Ribosome-associated proteins enriched by RAPIDASH from E12.5 mouse limb bud, forebrain and liver, pooled (rows 1–287 of 574)

RAPIDASH is a tag-free method for enriching ribosomes together with the proteins bound to them, so it can be used on any tissue without engineered tags. It was applied to limb buds, forebrain and liver dissected from mouse embryos at embryonic day 12.5, and the enriched material was compared across tissues by TMT-labelled mass spectrometry. This page pools all three tissues, so it describes what co-purifies with embryonic ribosomes in general rather than any single tissue.

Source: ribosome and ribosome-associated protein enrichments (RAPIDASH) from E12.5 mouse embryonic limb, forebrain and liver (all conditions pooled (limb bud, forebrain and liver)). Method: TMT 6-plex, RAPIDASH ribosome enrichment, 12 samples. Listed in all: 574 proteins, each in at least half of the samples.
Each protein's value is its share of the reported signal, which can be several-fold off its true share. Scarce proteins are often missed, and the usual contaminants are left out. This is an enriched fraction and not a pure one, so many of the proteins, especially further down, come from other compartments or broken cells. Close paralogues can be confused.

| symbol | protein | amount (%) | found in | annotated in |
| --- | --- | --- | --- | --- |
| Rpl3 | Large ribosomal subunit protein uL3 | 2.1 | 12/12 | nucleus and nucleolus |
| Ncl | Nucleolin | 1.9 | 12/12 | nucleus and nucleolus |
| Rps3a | Small ribosomal subunit protein eS1 | 1.9 | 12/12 | cytoplasm and nucleus |
| Rps4x | Small ribosomal subunit protein eS4 | 1.7 | 12/12 | cytoplasm and nucleus |
| Rpl4 | Large ribosomal subunit protein uL4 | 1.7 | 12/12 | cytoplasm |
| Rpl5 | Large ribosomal subunit protein uL18 | 1.4 | 12/12 | cytoplasm and nucleus |
| Rpl10/Rpl10l | Large ribosomal subunit protein uL16 | 1.4 | 12/12 | cytoplasm |
| Rpl6 | Large ribosomal subunit protein eL6 | 1.4 | 12/12 | cytoplasm and cytosol |
| Npm1 | Nucleophosmin | 1.3 | 12/12 | nucleus and nucleolus |
| Rps2 | Small ribosomal subunit protein uS5 | 1.3 | 12/12 | cytoplasm and nucleus |
| Rpl8 | Large ribosomal subunit protein uL2 | 1.3 | 12/12 | cytoplasm |
| Rps3 | Small ribosomal subunit protein uS3 | 1.3 | 12/12 | cytoplasm and nucleus |
| Rps9 | Small ribosomal subunit protein uS4 | 1.3 | 12/12 | cytoplasm and nucleus |
| Rpl13a | Large ribosomal subunit protein uL13 | 1.2 | 12/12 | cytoplasm |
| Rps11 | Small ribosomal subunit protein uS17 | 1.2 | 12/12 | cytoplasm and nucleus |
| Rpl35a | Large ribosomal subunit protein eL33 | 1.2 | 12/12 | cytoplasm |
| Rpl19 | Large ribosomal subunit protein eL19 | 1.2 | 12/12 | cytoplasm |
| Rpl7a | Large ribosomal subunit protein eL8 | 1.1 | 12/12 | cytoplasm |
| Rps6 | Small ribosomal subunit protein eS6 | 1.1 | 12/12 | cytoplasm and nucleus |
| Rpl21 | Large ribosomal subunit protein eL21 | 1.1 | 12/12 | cytoplasm and cytosol |
| Rpl23a | Large ribosomal subunit protein uL23 | 1.1 | 12/12 | cytoplasm and nucleus |
| Rpl18a | Large ribosomal subunit protein eL20 | 1.1 | 12/12 | cytoplasm |
| Rpl14 | Large ribosomal subunit protein eL14 | 1.1 | 12/12 | cytoplasm |
| Rps19 | Small ribosomal subunit protein eS19 | 1 | 12/12 | cytoplasm and nucleus |
| Rps8 | Small ribosomal subunit protein eS8 | 0.98 | 12/12 | cytoplasm and membrane |
| Rps18 | Small ribosomal subunit protein uS13 | 0.98 | 12/12 | cytoplasm |
| Rack1 | Small ribosomal subunit protein RACK1 | 0.96 | 12/12 | cell membrane and cytoplasm |
| Rpl17 | Large ribosomal subunit protein uL22 | 0.93 | 12/12 | cytoplasm |
| Rps16 | Small ribosomal subunit protein uS9 | 0.91 | 12/12 | cytoplasm and nucleus |
| Rpl26 | Large ribosomal subunit protein uL24 | 0.89 | 12/12 | cytoplasm |
| Rps7 | Small ribosomal subunit protein eS7 | 0.88 | 12/12 | cytoplasm and cytoskeleton |
| Rpl24 | Large ribosomal subunit protein eL24 | 0.88 | 12/12 | cytoplasm |
| Rpl18 | Large ribosomal subunit protein eL18 | 0.87 | 12/12 | cytoplasm and cytosol |
| Rpl7 | Large ribosomal subunit protein uL30 | 0.86 | 12/12 | cytoplasm |
| Rpl13 | Large ribosomal subunit protein eL13 | 0.85 | 12/12 | cytoplasm |
| Rpl15 | Large ribosomal subunit protein eL15 | 0.83 | 12/12 | cytoplasm |
| Rps12 | Small ribosomal subunit protein eS12 | 0.81 | 12/12 | nucleus and nucleolus |
| Hspa8 | Heat shock cognate 71 kDa protein | 0.8 | 12/12 | cytoplasm and melanosome |
| Rps13 | Small ribosomal subunit protein uS15 | 0.79 | 12/12 | cytoplasm and nucleus |
| Rpl28 | Large ribosomal subunit protein eL28 | 0.77 | 12/12 | cytoplasm |
| Rps24 | Small ribosomal subunit protein eS24 | 0.74 | 12/12 | cytoplasm and nucleus |
| Rpl29 | Large ribosomal subunit protein eL29 | 0.73 | 12/12 | cytoplasm |
| Eef2 | Elongation factor 2 | 0.72 | 12/12 | cytoplasm and nucleus |
| Psma3 | Proteasome subunit alpha type-3 | 0.71 | 12/12 | cytoplasm and nucleus |
| Rps15a | Small ribosomal subunit protein uS8 | 0.71 | 12/12 | cytoplasm and nucleus |
| Rpl32 | Large ribosomal subunit protein eL32 | 0.69 | 12/12 | cytoplasm |
| Rpl36a | Large ribosomal subunit protein eL42 | 0.69 | 12/12 | cytoplasm |
| Rpl36 | Large ribosomal subunit protein eL36 | 0.69 | 12/12 | cytoplasm and cytosol |
| Pabpc1 | Polyadenylate-binding protein 1 | 0.67 | 12/12 | cytoplasm and stress granule |
| Rps23 | Small ribosomal subunit protein uS12 | 0.66 | 12/12 | cytoplasm and cytosol |
| Rpl27 | Large ribosomal subunit protein eL27 | 0.65 | 12/12 | cytoplasm and cytosol |
| Eif3a | Eukaryotic translation initiation factor 3 subunit A | 0.65 | 12/12 | cytoplasm and cytoskeleton |
| Serbp1 | SERPINE1 mRNA-binding protein 1 | 0.65 | 12/12 | cytoplasm and nucleus |
| Rps10 | Small ribosomal subunit protein eS10 | 0.63 | 12/12 | cytoplasm and nucleus |
| Hnrnpu | Heterogeneous nuclear ribonucleoprotein U | 0.62 | 12/12 | nucleus and chromosome |
| Rpl34 | Large ribosomal subunit protein eL34 | 0.6 | 12/12 | cytoplasm and cytosol |
| Rpl10a | Large ribosomal subunit protein uL1 | 0.6 | 12/12 | cytoplasm |
| Psma1 | Proteasome subunit alpha type-1 | 0.59 | 12/12 | cytoplasm and nucleus |
| Rpl11 | Large ribosomal subunit protein uL5 | 0.59 | 12/12 | nucleus and nucleolus |
| Rps25 | Small ribosomal subunit protein eS25 | 0.56 | 12/12 | cytoplasm |
| Rpl31 | Large ribosomal subunit protein eL31 | 0.55 | 12/12 | cytoplasm |
| Psma6 | Proteasome subunit alpha type-6 | 0.54 | 12/12 | cytoplasm and nucleus |
| Rps20 | Small ribosomal subunit protein uS10 | 0.53 | 12/12 | cytoplasm |
| Cltc | Clathrin heavy chain 1 | 0.53 | 12/12 | cytoplasmic vesicle membrane and membrane |
| Pa2g4 | Proliferation-associated protein 2G4 | 0.53 | 12/12 | cytoplasm and nucleus |
| Psma4 | Proteasome subunit alpha type-4 | 0.52 | 12/12 | cytoplasm and nucleus |
| Psma7 | Proteasome subunit alpha type-7 | 0.52 | 12/12 | cytoplasm and nucleus |
| Rpl37a | Large ribosomal subunit protein eL43 | 0.52 | 12/12 | cytoplasm |
| Rps5 | Small ribosomal subunit protein uS7 | 0.51 | 12/12 | cytoplasm and nucleus |
| Rpl12 | Large ribosomal subunit protein uL11 | 0.48 | 12/12 | cytoplasm |
| Rpl23 | Large ribosomal subunit protein uL14 | 0.47 | 12/12 | cytoplasm |
| Psmd1 | 26S proteasome non-ATPase regulatory subunit 1 | 0.47 | 12/12 |  |
| H1-3 | Histone H1.3 | 0.47 | 12/12 | nucleus and chromosome |
| Rpl27a | Large ribosomal subunit protein uL15 | 0.46 | 12/12 | cytoplasm |
| Rplp0 | Large ribosomal subunit protein uL10 | 0.44 | 12/12 | nucleus and cytoplasm |
| Rpl9 | Large ribosomal subunit protein uL6 | 0.44 | 12/12 | cytoplasm |
| Eif3b | Eukaryotic translation initiation factor 3 subunit B | 0.43 | 12/12 | cytoplasm and stress granule |
| Rpl37 | Large ribosomal subunit protein eL37 | 0.43 | 12/12 | cytoplasm |
| Rps17 | Small ribosomal subunit protein eS17 | 0.42 | 12/12 | cytoplasm and nucleus |
| Actb/Actg1 | Actin, cytoplasmic 1 | 0.41 | 12/12 | cytoplasm and cytoskeleton |
| Eif3c | Eukaryotic translation initiation factor 3 subunit C | 0.39 | 12/12 | cytoplasm |
| Eef1a1 | Elongation factor 1-alpha 1 | 0.39 | 12/12 | cytoplasm and nucleus |
| Rpl30 | Large ribosomal subunit protein eL30 | 0.37 | 12/12 | cytoplasm |
| Rpl35 | Large ribosomal subunit protein uL29 | 0.37 | 12/12 | cytoplasm |
| Psmb5 | Proteasome subunit beta type-5 | 0.37 | 12/12 | cytoplasm and nucleus |
| Psmc2 | 26S proteasome regulatory subunit 7 | 0.37 | 12/12 | cytoplasm |
| Rps14 | Small ribosomal subunit protein uS11 | 0.37 | 12/12 | cytoplasm and nucleus |
| Psmb2 | Proteasome subunit beta type-2 | 0.36 | 12/12 | cytoplasm and nucleus |
| Rpl38 | Large ribosomal subunit protein eL38 | 0.36 | 12/12 | cytoplasm |
| Psma5 | Proteasome subunit alpha type-5 | 0.36 | 12/12 | cytoplasm and nucleus |
| Psmd2 | 26S proteasome non-ATPase regulatory subunit 2 | 0.34 | 12/12 |  |
| Psmd3 | 26S proteasome non-ATPase regulatory subunit 3 | 0.32 | 12/12 |  |
| Psmb6 | Proteasome subunit beta type-6 | 0.31 | 12/12 | cytoplasm and nucleus |
| Rps26 | Small ribosomal subunit protein eS26 | 0.31 | 12/12 | cytoplasm and cytosol |
| Vcp | Transitional endoplasmic reticulum ATPase | 0.3 | 12/12 | cytoplasm and cytosol |
| Tuba1b/Tuba4a | Tubulin alpha-1B chain | 0.29 | 12/12 | cytoplasm and cytoskeleton |
| Psmc6 | 26S proteasome regulatory subunit 10B | 0.29 | 12/12 | cytoplasm and nucleus |
| Hnrnpab | Heterogeneous nuclear ribonucleoprotein A/B | 0.29 | 12/12 | nucleus and cytoplasm |
| Rps27a | Ubiquitin-ribosomal protein eS31 fusion protein | 0.29 | 12/12 | cytoplasm and nucleus |
| Top1 | DNA topoisomerase 1 | 0.28 | 12/12 | nucleus and nucleolus |
| Rps29 | Small ribosomal subunit protein uS14 | 0.28 | 12/12 | cytoplasm and cytosol |
| Rpsa | Small ribosomal subunit protein uS2 | 0.28 | 12/12 | cell membrane and cytoplasm |
| Eif3d | Eukaryotic translation initiation factor 3 subunit D | 0.28 | 12/12 | cytoplasm |
| Hsp90ab1 | Heat shock protein HSP 90-beta | 0.27 | 12/12 | cytoplasm and melanosome |
| Psmb4 | Proteasome subunit beta type-4 | 0.27 | 12/12 | cytoplasm and nucleus |
| Psmd6 | 26S proteasome non-ATPase regulatory subunit 6 | 0.27 | 12/12 |  |
| Psmd13 | 26S proteasome non-ATPase regulatory subunit 13 | 0.26 | 12/12 |  |
| Abce1 | ATP-binding cassette sub-family E member 1 | 0.26 | 12/12 | cytoplasm and mitochondrion |
| Ddx21 | Nucleolar RNA helicase 2 | 0.25 | 12/12 | nucleus and nucleolus |
| Rpl22 | Large ribosomal subunit protein eL22 | 0.25 | 12/12 | cytoplasm |
| Tubb5 | Tubulin beta-5 chain | 0.25 | 12/12 | cytoplasm and cytoskeleton |
| Igf2bp1 | Insulin-like growth factor 2 mRNA-binding protein 1 | 0.25 | 12/12 | nucleus and cytoplasm |
| Psmb3 | Proteasome subunit beta type-3 | 0.24 | 12/12 | cytoplasm and nucleus |
| Rps27 | Small ribosomal subunit protein eS27 | 0.24 | 12/12 | cytoplasm and nucleus |
| Caprin1 | Caprin-1 | 0.23 | 12/12 | cytoplasm and cytoplasmic ribonucleoprotein granule |
| Psma2 | Proteasome subunit alpha type-2 | 0.23 | 12/12 | cytoplasm and nucleus |
| Atp5f1b | ATP synthase F(1) complex catalytic subunit beta, mitochondrial | 0.23 | 12/12 | mitochondrion |
| Fau | Ubiquitin-like FUBI-ribosomal protein eS30 fusion protein | 0.23 | 12/12 | nucleus and cytoplasm |
| Eif3e | Eukaryotic translation initiation factor 3 subunit E | 0.23 | 12/12 | cytoplasm and nucleus |
| Rps28 | Small ribosomal subunit protein eS28 | 0.23 | 12/12 | cytoplasm and cytosol |
| Rps21 | Small ribosomal subunit protein eS21 | 0.23 | 12/12 | cytoplasm and cytosol |
| Psmb1 | Proteasome subunit beta type-1 | 0.23 | 12/12 | cytoplasm and nucleus |
| Atp5f1a | ATP synthase F(1) complex subunit alpha, mitochondrial | 0.22 | 12/12 | mitochondrion and cell membrane |
| Ddx5 | Probable ATP-dependent RNA helicase DDX5 | 0.22 | 12/12 | nucleus and nucleolus |
| Psmc3 | 26S proteasome regulatory subunit 6A | 0.22 | 12/12 | cytoplasm and nucleus |
| Psmc5 | 26S proteasome regulatory subunit 8 | 0.22 | 12/12 | cytoplasm and nucleus |
| Eprs1 | Bifunctional glutamate/proline--tRNA ligase | 0.21 | 12/12 | cytoplasm and cytosol |
| Mdk | Midkine | 0.21 | 12/12 | secreted |
| Syncrip | Heterogeneous nuclear ribonucleoprotein Q | 0.2 | 12/12 | nucleus and nucleoplasm |
| Ilf3 | Interleukin enhancer-binding factor 3 | 0.2 | 12/12 | nucleus and nucleolus |
| Eif2s3x/Eif2s3y | Eukaryotic translation initiation factor 2 subunit 3, X-linked | 0.19 | 12/12 | cytoplasm and cytosol |
| Eef1g | Elongation factor 1-gamma | 0.19 | 12/12 |  |
| Eif3i | Eukaryotic translation initiation factor 3 subunit I | 0.19 | 12/12 | cytoplasm |
| Hnrnpm | Heterogeneous nuclear ribonucleoprotein M | 0.19 | 12/12 | nucleus |
| Psmd12 | 26S proteasome non-ATPase regulatory subunit 12 | 0.19 | 12/12 |  |
| Snd1 | Staphylococcal nuclease domain-containing protein 1 | 0.18 | 12/12 | cytoplasm and nucleus |
| Rrbp1 | Ribosome-binding protein 1 | 0.18 | 12/12 | endoplasmic reticulum |
| Hnrnpd | Heterogeneous nuclear ribonucleoprotein D0 | 0.18 | 12/12 | nucleus and cytoplasm |
| Psmb7 | Proteasome subunit beta type-7 | 0.18 | 12/12 | cytoplasm and nucleus |
| Vim | Vimentin | 0.18 | 12/12 | cytoplasm and cytoskeleton |
| Cct8 | T-complex protein 1 subunit theta | 0.17 | 12/12 | cytoplasm and cytoskeleton |
| Psmd11 | 26S proteasome non-ATPase regulatory subunit 11 | 0.17 | 12/12 |  |
| Psmc4 | 26S proteasome regulatory subunit 6B | 0.17 | 12/12 | cytoplasm and nucleus |
| Rplp2 | Large ribosomal subunit protein P2 | 0.17 | 12/12 |  |
| G3bp1 | Ras GTPase-activating protein-binding protein 1 | 0.16 | 12/12 | cytoplasm and cytosol |
| Rps15 | Small ribosomal subunit protein uS19 | 0.16 | 12/12 | cytoplasm |
| Eif3l | Eukaryotic translation initiation factor 3 subunit L | 0.16 | 12/12 | cytoplasm |
| Tpp2 | Tripeptidyl-peptidase 2 | 0.15 | 12/12 | cytoplasm and nucleus |
| Eef1d | Elongation factor 1-delta | 0.15 | 12/12 | nucleus |
| Pdha1 | Pyruvate dehydrogenase E1 component subunit alpha, somatic form, mitochondrial | 0.15 | 12/12 | mitochondrion |
| Hspa5 | Endoplasmic reticulum chaperone BiP | 0.15 | 12/12 | endoplasmic reticulum and melanosome |
| Dbn1 | Drebrin | 0.15 | 12/12 | cytoplasm and cell projection |
| Eif2s2 | Eukaryotic translation initiation factor 2 subunit 2 | 0.14 | 12/12 | cytoplasm and cytosol |
| Psmc1 | 26S proteasome regulatory subunit 4 | 0.14 | 12/12 | cytoplasm and nucleus |
| Psmd7 | 26S proteasome non-ATPase regulatory subunit 7 | 0.14 | 12/12 |  |
| Lyar | Cell growth-regulating nucleolar protein | 0.13 | 12/12 | nucleus and nucleolus |
| Cct3 | T-complex protein 1 subunit gamma | 0.13 | 12/12 | cytoplasm |
| Ccdc124 | Coiled-coil domain-containing protein 124 | 0.13 | 12/12 | cytoplasm and cytoskeleton |
| Eif3g | Eukaryotic translation initiation factor 3 subunit G | 0.13 | 12/12 | cytoplasm and nucleus |
| Pdhb | Pyruvate dehydrogenase E1 component subunit beta, mitochondrial | 0.13 | 12/12 | mitochondrion |
| Eif3f | Eukaryotic translation initiation factor 3 subunit F | 0.13 | 12/12 | cytoplasm |
| Cct7 | T-complex protein 1 subunit eta | 0.13 | 12/12 | cytoplasm |
| H1-1 | Histone H1.1 | 0.13 | 12/12 | nucleus and chromosome |
| Map1b | Microtubule-associated protein 1B | 0.12 | 12/12 | cytoplasm and cytoskeleton |
| Top2a | DNA topoisomerase 2-alpha | 0.12 | 12/12 | cytoplasm and nucleus |
| Calr | Calreticulin | 0.12 | 12/12 | endoplasmic reticulum and cytoplasm |
| Cct6a | T-complex protein 1 subunit zeta | 0.12 | 12/12 | cytoplasm |
| Naca | Nascent polypeptide-associated complex subunit alpha | 0.12 | 12/12 | cytoplasm and nucleus |
| H1-2 | Histone H1.2 | 0.12 | 12/12 | nucleus and chromosome |
| Kars1 | Lysine--tRNA ligase | 0.12 | 12/12 | cytoplasm and cytosol |
| Cct2 | T-complex protein 1 subunit beta | 0.12 | 12/12 | cytoplasm |
| Rpl22l1 | Ribosomal protein eL22-like 1 | 0.12 | 12/12 |  |
| Cct4 | T-complex protein 1 subunit delta | 0.12 | 12/12 | cytoplasm and melanosome |
| Cct5 | T-complex protein 1 subunit epsilon | 0.12 | 12/12 | cytoplasm and cytoskeleton |
| Myh10 | Myosin-10 | 0.11 | 12/12 | cell projection and lamellipodium |
| Rars1 | Arginine--tRNA ligase, cytoplasmic | 0.11 | 12/12 | cytoplasm and cytosol |
| Ddb1 | DNA damage-binding protein 1 | 0.11 | 12/12 | cytoplasm and nucleus |
| Eif2s1 | Eukaryotic translation initiation factor 2 subunit 1 | 0.11 | 12/12 | cytoplasm and stress granule |
| Slc25a5 | ADP/ATP translocase 2 | 0.11 | 12/12 | mitochondrion and membrane |
| Mrpl39 | Large ribosomal subunit protein mL39 | 0.11 | 12/12 | mitochondrion |
| Hnrnpa3 | Heterogeneous nuclear ribonucleoprotein A3 | 0.11 | 12/12 | nucleus |
| Tcp1 | T-complex protein 1 subunit alpha | 0.1 | 12/12 | cytoplasm and cytosol |
| Snrpb/Snrpn | Small nuclear ribonucleoprotein-associated protein B | 0.1 | 12/12 | cytoplasm and cytosol |
| Mpo | Myeloperoxidase | 0.098 | 12/12 | lysosome |
| Psmd4 | 26S proteasome non-ATPase regulatory subunit 4 | 0.096 | 12/12 |  |
| Ilf2 | Interleukin enhancer-binding factor 2 | 0.094 | 12/12 | nucleus and nucleolus |
| Iars1 | Isoleucine--tRNA ligase, cytoplasmic | 0.09 | 12/12 | cytoplasm and cytosol |
| Eif3h | Eukaryotic translation initiation factor 3 subunit H | 0.089 | 12/12 | cytoplasm |
| Eef1b | Elongation factor 1-beta | 0.088 | 12/12 |  |
| Mrpl28 | Large ribosomal subunit protein bL28m | 0.088 | 12/12 | mitochondrion |
| Eif3m | Eukaryotic translation initiation factor 3 subunit M | 0.087 | 12/12 | cytoplasm |
| Psmd14 | 26S proteasome non-ATPase regulatory subunit 14 | 0.086 | 12/12 |  |
| Btf3 | Transcription factor BTF3 | 0.086 | 12/12 | cytoplasm and nucleus |
| Vcan | Versican core protein | 0.086 | 12/12 | secreted and extracellular space |
| Mrpl15 | Large ribosomal subunit protein uL15m | 0.086 | 12/12 | mitochondrion |
| Igf2bp3 | Insulin-like growth factor 2 mRNA-binding protein 3 | 0.085 | 12/12 | nucleus and cytoplasm |
| Prpf8 | Pre-mRNA-processing-splicing factor 8 | 0.085 | 12/12 | nucleus |
| Ssb | Lupus La protein homolog | 0.084 | 12/12 | nucleus |
| Mrpl37 | Large ribosomal subunit protein mL37 | 0.081 | 12/12 | mitochondrion |
| Dctn2 | Dynactin subunit 2 | 0.08 | 12/12 | cytoplasm and cytoskeleton |
| Ubtf | Nucleolar transcription factor 1 | 0.08 | 12/12 | nucleus and nucleolus |
| Eif4a1 | Eukaryotic initiation factor 4A-I | 0.08 | 12/12 | cytoplasm and perinuclear region |
| Csnk2a1 | Casein kinase II subunit alpha | 0.078 | 12/12 | nucleus |
| Hnrnpl | Heterogeneous nuclear ribonucleoprotein L | 0.077 | 12/12 | nucleus and nucleoplasm |
| Eif3k | Eukaryotic translation initiation factor 3 subunit K | 0.075 | 12/12 | nucleus and cytoplasm |
| Trim28 | Transcription intermediary factor 1-beta | 0.074 | 12/12 | nucleus |
| Cad | Multifunctional protein CAD | 0.073 | 12/12 | cytoplasm and nucleus |
| Zc3h15 | Zinc finger CCCH domain-containing protein 15 | 0.069 | 12/12 | cytoplasm and nucleus |
| Mrpl3 | Large ribosomal subunit protein uL3m | 0.068 | 12/12 | mitochondrion |
| H1-5 | Histone H1.5 | 0.066 | 12/12 | nucleus and chromosome |
| Tpm3/Tpm2 | Tropomyosin alpha-3 chain | 0.066 | 12/12 | cytoplasm and cytoskeleton |
| Clta | Clathrin light chain A | 0.066 | 12/12 | cytoplasmic vesicle membrane and membrane |
| Lars1 | Leucine--tRNA ligase, cytoplasmic | 0.065 | 12/12 | cytoplasm |
| Hdlbp | Vigilin | 0.065 | 12/12 | cytoplasm and nucleus |
| Eftud2 | 116 kDa U5 small nuclear ribonucleoprotein component | 0.064 | 12/12 | nucleus |
| Pcna | Proliferating cell nuclear antigen | 0.064 | 12/12 | nucleus |
| Hsp90aa1 | Heat shock protein HSP 90-alpha | 0.064 | 12/12 | nucleus and cytoplasm |
| Mars1 | Methionine--tRNA ligase, cytoplasmic | 0.063 | 12/12 | cytoplasm and cytosol |
| Sfpq | Splicing factor, proline- and glutamine-rich | 0.062 | 12/12 | nucleus and cytoplasm |
| Mrps22 | Small ribosomal subunit protein mS22 | 0.062 | 12/12 | mitochondrion |
| Upf1 | Regulator of nonsense transcripts 1 | 0.061 | 12/12 | cytoplasm and p-body |
| Eif1ax/Eif1a | Eukaryotic translation initiation factor 1A, X-chromosomal | 0.061 | 12/12 | cytoplasm |
| Mrpl45 | Large ribosomal subunit protein mL45 | 0.061 | 12/12 | mitochondrion |
| Hnrnpc | Heterogeneous nuclear ribonucleoproteins C1/C2 | 0.06 | 12/12 | nucleus |
| Rbmxl1 | RNA binding motif protein, X-linked-like-1 | 0.06 | 12/12 | nucleus |
| Mrto4 | mRNA turnover protein 4 homolog | 0.06 | 12/12 | nucleus and nucleolus |
| Hnrnpa1 | Heterogeneous nuclear ribonucleoprotein A1 | 0.058 | 12/12 | nucleus and cytoplasm |
| Rpl39 | Large ribosomal subunit protein eL39 | 0.057 | 12/12 | cytoplasm |
| Edf1 | Endothelial differentiation-related factor 1 | 0.056 | 12/12 | cytoplasm and nucleus |
| H3-3a/H3c2/H3c1/… | Histone H3.3 | 0.055 | 12/12 | nucleus and chromosome |
| Aimp1 | Aminoacyl tRNA synthase complex-interacting multifunctional protein 1 | 0.055 | 12/12 | nucleus and cytoplasm |
| Mrpl11 | Large ribosomal subunit protein uL11m | 0.055 | 12/12 | mitochondrion |
| Stip1 | Stress-induced-phosphoprotein 1 | 0.055 | 12/12 | cytoplasm and nucleus |
| Srsf1 | Serine/arginine-rich splicing factor 1 | 0.054 | 12/12 | cytoplasm and nucleus |
| Snrpd3 | Small nuclear ribonucleoprotein Sm D3 | 0.052 | 12/12 | cytoplasm and cytosol |
| Dars1 | Aspartate--tRNA ligase, cytoplasmic | 0.052 | 9/12 | cytoplasm |
| Dlst | Dihydrolipoyllysine-residue succinyltransferase component of 2-oxoglutarate dehydrogenase complex, mitochondrial | 0.052 | 12/12 | mitochondrion and nucleus |
| Pdcd4 | Programmed cell death protein 4 | 0.05 | 12/12 | nucleus and cytoplasm |
| Csnk2b | Casein kinase II subunit beta | 0.05 | 12/12 | nucleus |
| Set | Protein SET | 0.05 | 12/12 | cytoplasm and cytosol |
| Mrpl1 | Large ribosomal subunit protein uL1m | 0.05 | 12/12 | mitochondrion |
| Mrps30 | Large ribosomal subunit protein mL65 | 0.049 | 12/12 | mitochondrion |
| Hnrnpul1 | Heterogeneous nuclear ribonucleoprotein U-like protein 1 | 0.049 | 12/12 | nucleus |
| Vars1 | Valine--tRNA ligase | 0.048 | 12/12 |  |
| Rbbp4 | Histone-binding protein RBBP4 | 0.048 | 12/12 | nucleus and chromosome |
| H1-4 | Histone H1.4 | 0.047 | 12/12 | nucleus and chromosome |
| Ywhaz | 14-3-3 protein zeta/delta | 0.047 | 12/12 | cytoplasm and melanosome |
| Cnot3 | CCR4-NOT transcription complex subunit 3 | 0.047 | 12/12 | nucleus and cytoplasm |
| Atp5pd | ATP synthase peripheral stalk subunit d, mitochondrial | 0.047 | 12/12 | mitochondrion |
| Snrnp200 | U5 small nuclear ribonucleoprotein 200 kDa helicase | 0.046 | 12/12 | nucleus |
| Tcof1 | Treacle protein | 0.046 | 12/12 | nucleus and nucleolus |
| Mrpl13 | Large ribosomal subunit protein uL13m | 0.044 | 12/12 | mitochondrion |
| Atp5f1c | ATP synthase F(1) complex subunit gamma, mitochondrial | 0.044 | 12/12 | mitochondrion |
| Psmd8 | 26S proteasome non-ATPase regulatory subunit 8 | 0.044 | 12/12 |  |
| Copa | Coatomer subunit alpha | 0.042 | 12/12 | cytoplasm and Golgi |
| Alyref | THO complex subunit 4 | 0.042 | 12/12 | nucleus and cytoplasm |
| Ssrp1 | FACT complex subunit SSRP1 | 0.041 | 12/12 | nucleus and chromosome |
| Mrpl21 | Large ribosomal subunit protein bL21m | 0.041 | 12/12 | mitochondrion |
| Myl6 | Myosin light polypeptide 6 | 0.041 | 12/12 |  |
| Znf622 | Cytoplasmic 60S subunit biogenesis factor ZNF622 | 0.041 | 12/12 | cytoplasm and nucleus |
| Mrpl2 | Large ribosomal subunit protein uL2m | 0.041 | 12/12 | mitochondrion |
| Eif6 | Eukaryotic translation initiation factor 6 | 0.041 | 12/12 | cytoplasm and nucleus |
| Mrpl24 | Large ribosomal subunit protein uL24m | 0.041 | 12/12 | mitochondrion |
| Mrpl19 | Large ribosomal subunit protein bL19m | 0.04 | 12/12 | mitochondrion |
| Mrpl41 | Large ribosomal subunit protein mL41 | 0.04 | 12/12 | mitochondrion |
| Eif3j1/Eif3j2 | Eukaryotic translation initiation factor 3 subunit J-A | 0.04 | 12/12 | cytoplasm |
| Srsf2 | Serine/arginine-rich splicing factor 2 | 0.04 | 12/12 | nucleus and nucleoplasm |
| Sptan1 | Spectrin alpha chain, non-erythrocytic 1 | 0.04 | 12/12 | cytoplasm and cytoskeleton |
| Elavl1 | ELAV-like protein 1 | 0.04 | 12/12 | cytoplasm and nucleus |
| Tsr1 | Pre-rRNA-processing protein TSR1 homolog | 0.039 | 12/12 | nucleus and nucleolus |
| Hba | Hemoglobin subunit alpha | 0.039 | 12/12 |  |
| Srp9 | Signal recognition particle 9 kDa protein | 0.039 | 9/12 | cytoplasm |
| Actr1a | Alpha-centractin | 0.038 | 12/12 | cytoplasm and cytoskeleton |
| Csnk2a2 | Casein kinase II subunit alpha' | 0.038 | 12/12 | nucleus and cytoplasm |
| Hnrnpa0 | Heterogeneous nuclear ribonucleoprotein A0 | 0.037 | 12/12 | nucleus |
| Eif4g1 | Eukaryotic translation initiation factor 4 gamma 1 | 0.037 | 12/12 | cytoplasm and nucleus |
| Prrc2c | Protein PRRC2C | 0.036 | 12/12 | cytoplasm and stress granule |
| Mrps5 | Small ribosomal subunit protein uS5m | 0.036 | 12/12 | mitochondrion |
| Ddx17 | Probable ATP-dependent RNA helicase DDX17 | 0.036 | 12/12 | nucleus and nucleolus |
| Dlat | Dihydrolipoyllysine-residue acetyltransferase component of pyruvate dehydrogenase complex, mitochondrial | 0.036 | 12/12 | mitochondrion |
| Mrpl47 | Large ribosomal subunit protein uL29m | 0.036 | 12/12 | mitochondrion |
| Cnot1 | CCR4-NOT transcription complex subunit 1 | 0.036 | 12/12 | cytoplasm and p-body |
| Srsf3 | Serine/arginine-rich splicing factor 3 | 0.036 | 12/12 | nucleus and cytoplasm |
| Mrpl16 | Large ribosomal subunit protein uL16m | 0.035 | 12/12 | mitochondrion |
| Ogdh | 2-oxoglutarate dehydrogenase complex component E1 | 0.035 | 12/12 | mitochondrion and nucleus |
| Hist1h2bp/H2bc12/H2bc4/… | Histone H2B type 1-P | 0.035 | 12/12 | nucleus and chromosome |
| Qars1 | Glutamine--tRNA ligase | 0.035 | 12/12 | cytoplasm and cytosol |

Core proteins of both the small and large cytoplasmic ribosomal subunits fill most of the top ranks. Alongside them are the nucleolar ribosome-biogenesis proteins nucleolin and nucleophosmin, the elongation factor eEF2, poly(A)-binding protein PABPC1 and the chaperone HSC70, all of which commonly accompany ribosomes or nascent chains. Values are each protein's share of the total signal in this enriched fraction, not amounts. Because this is an enriched fraction, ranks reflect how well proteins co-purify with ribosomes, not how abundant they are in the tissues; mitochondrial ribosomal proteins rank much lower than cytoplasmic ones.